== Lipoprotein-releasing system ATP-binding protein LolD (lolD) in Escherichia coli ==

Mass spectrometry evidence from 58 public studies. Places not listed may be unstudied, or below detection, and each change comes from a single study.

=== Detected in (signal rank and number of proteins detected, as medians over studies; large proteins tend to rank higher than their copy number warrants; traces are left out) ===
cultured cells (Escherichia coli with Escherichia virus T7) — #890 of 2700 (1 study)
adhered cells — #540 of 950 (1 study)
cultured cells (Escherichia coli with Piromyces finnis) — #850 of 1600 (1 study)
cultured cells (Escherichia coli with Escherichia phage hildybeyeler) — #1100 of 2400 (1 study)
cultured cells — #960 of 1900 (47 studies, middle half 790 to 1100)
cultured cells (Escherichia coli with Eggerthella lenta) — #840 of 1300 (1 study)
biofilm — #1100 of 2100 (2 studies, 1000 to 1200)

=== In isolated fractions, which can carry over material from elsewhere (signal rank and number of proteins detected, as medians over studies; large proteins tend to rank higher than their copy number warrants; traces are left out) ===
cultured cells, protein aggregates — #150 of 2400 (1 study)
cultured cells, 50S ribosomal subunits — #130 of 560 (1 study)
cultured cells, membrane vesicles, gradient fraction 4 — #280 of 2000 (1 study)
cultured cells, membrane vesicles, gradient fraction 5 — #280 of 2000 (1 study)
cultured cells, membrane vesicles, gradient fraction 2 — #180 of 760 (1 study)
cultured cells, membrane vesicles, gradient fraction 3 — #270 of 1600 (1 study)
cultured cells, insoluble fraction — #300 of 2000 (2 studies, 220 to 380)
cultured cells, membrane vesicles, gradient fraction 6 — #340 of 2000 (1 study)
cultured cells, membranes — #350 of 1600 (2 studies, 310 to 390)
cultured cells, membrane vesicles, gradient fraction 7 — #430 of 2000 (1 study)
cultured cells, membrane vesicles, gradient fraction 11 — #490 of 1900 (1 study)
cultured cells, membrane vesicles, gradient fraction 8 — #570 of 2000 (1 study)

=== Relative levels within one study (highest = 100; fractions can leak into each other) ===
fractions of cultured cells: membrane vesicles, gradient fraction 4 100, membrane vesicles, gradient fraction 5 90, membrane vesicles, gradient fraction 3 87, membrane vesicles, gradient fraction 6 71, down to membrane vesicles 34
fractions of cultured cells: Tris/Triton X-100-soluble fraction 100, Tris/SDS-soluble fraction 63

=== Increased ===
periplasmic hGH production (DsbA signal peptide) vs empty vector — Escherichia coli W3110 Δrha cells carrying a rhamnose-inducible expression vector, grown in LB — 1.7-fold (n=3)
periplasmic hGH production (OmpA signal peptide) vs empty vector — Escherichia coli W3110 Δrha cells carrying a rhamnose-inducible expression vector, grown in LB — 1.9-fold (n=3)
90 min outgrowth vs stationary phase (0 min) — Escherichia coli K-12 cells growing in LB — 2.7-fold (n=2)
nitroxoline-resistant mutant M10 vs wild type — Escherichia coli ATCC 25922 grown to early stationary phase in Mueller-Hinton broth — 1.9-fold (n=4)
lon E240K suppressor vs rnpA49 parent, both at 40 C — Escherichia coli K-12 MG1655 cultures — 1.5-fold (n=2)
5x rnpA49 amplification vs rnpA49 parent, both at 40 C — Escherichia coli K-12 MG1655 cultures — 1.4-fold (n=2)
EPEC-1 TirAA infection (2 h) vs uninfected — human SNU-C5 colorectal cancer cells — 10-fold (n=2)

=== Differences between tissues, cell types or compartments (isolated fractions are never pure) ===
Tris/Triton X-100-soluble fraction vs Tris-soluble fraction — Escherichia coli K-12 MG1655 cells grown in LB to early stationary phase — quantified only in Triton-soluble (n=3)
Tris/SDS-soluble fraction vs Tris-soluble fraction — Escherichia coli K-12 MG1655 cells grown in LB to early stationary phase — quantified only in SDS-soluble (n=3)